LOC100806382 – CRAL-TRIO domain-containing protein in Glycine max

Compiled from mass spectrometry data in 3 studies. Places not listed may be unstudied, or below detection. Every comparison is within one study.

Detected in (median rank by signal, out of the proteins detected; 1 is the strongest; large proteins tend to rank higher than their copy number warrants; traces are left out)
- leaf: no. 400 of 4500 (2 studies, 310 to 490)
- root: no. 1200 of 5500 (1 study)

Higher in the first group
- roots including hypocotyl of 4-day-old soybean seedlings, cultivar Enrei | flooding (2 days) vs non-flooded, in wild type | 1.9x (n=3)